## Saccharomyces cerevisiae SCS3 Acyl-coenzyme A diphosphatase SCS3 [P53012]

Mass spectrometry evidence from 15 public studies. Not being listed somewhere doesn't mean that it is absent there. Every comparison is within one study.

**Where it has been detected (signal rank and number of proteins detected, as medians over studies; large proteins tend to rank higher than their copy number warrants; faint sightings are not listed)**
* cultured cells  no. 2400 of 3900 (8 studies, middle half 1700 to 2600)

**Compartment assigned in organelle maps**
* endoplasmic reticulum  yeast cells

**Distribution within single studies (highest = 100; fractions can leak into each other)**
* fractions of cultured cells: ER membranes, Rtn1 immunoisolation 100, carbonate-washed membranes 13, crude membranes 6, whole 3

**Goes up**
* wild-type Saccharomyces cerevisiae cells grown in SCD medium | tunicamycin (4 h) vs untreated | 11-fold (n=4)
* wild-type Saccharomyces cerevisiae cells grown in SCD medium | tunicamycin (2 h) vs untreated | 2.8-fold (n=4)
* wild-type Saccharomyces cerevisiae cells grown in SCD medium | tunicamycin (4 h) vs untreated, in rpn4 deletion cells | 4.7-fold (n=4)
* Saccharomyces cerevisiae chemostat cultures at dilution rate 0.2 per hour | nitrogen limitation (C/N 30) vs carbon limitation | 1.6-fold (n=2)
* Saccharomyces cerevisiae chemostat cultures at dilution rate 0.2 per hour | nitrogen limitation (C/N 50) vs carbon limitation | 1.7-fold (n=2)
* whole-cell homogenate of Saccharomyces cerevisiae (strain SSY122) cells grown in SCD medium | 2 ug/ml tunicamycin (3 h) vs untreated | quantified only in tunicamycin (n=3)
* Saccharomyces cerevisiae cells | ethanol vs glucose as carbon source, wild type | 1.6-fold (n=4)

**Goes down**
* Saccharomyces cerevisiae yeast cells grown in YPD medium | shaking vs static culture | 5.3-fold (n=3)